TG 18:1_18:1_22:0

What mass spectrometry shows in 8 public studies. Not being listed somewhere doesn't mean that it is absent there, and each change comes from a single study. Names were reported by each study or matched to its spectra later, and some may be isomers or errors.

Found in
  basal ganglia (Mus musculus)	2 studies
  cerebellum (Mus musculus)	2 studies
  cerebral cortex (Mus musculus)	2 studies
  hippocampus (Mus musculus)	2 studies
  hypothalamus (Mus musculus)	2 studies
  medulla (Mus musculus)	2 studies
  midbrain (Mus musculus)	2 studies
  olfactory bulb (Mus musculus)	2 studies
  pons (Mus musculus)	2 studies
  thalamus (Mus musculus)	2 studies
  dried blood spots (Homo sapiens)	1 study
  blood serum (Homo sapiens)	1 study
  blood plasma (Homo sapiens)	1 study
  bone (Homo sapiens)	1 study
  blood (Homo sapiens)	1 study
  Hep3B cells (Homo sapiens)	1 study
  liver (Mus musculus)	1 study

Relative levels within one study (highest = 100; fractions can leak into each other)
  Mus musculus: medulla 100, pons 69, hippocampus 69, cerebellum 66, down to cerebral cortex 32

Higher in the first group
  dried blood spots from older men | diabetes vs non-diabetic controls | 2.2-fold (n=5)
  liver of chow-fed mice | hepatocyte-specific Fitm2 knockout vs floxed control | 5.2-fold (n=5)

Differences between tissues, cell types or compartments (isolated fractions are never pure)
  brain regions of 92-week-old wild-type C57BL/6N mice | cerebellum vs cerebral cortex | 1.5-fold higher (n=16)
  brain regions of 92-week-old wild-type C57BL/6N mice | hippocampus vs cerebral cortex | 2-fold higher (n=16)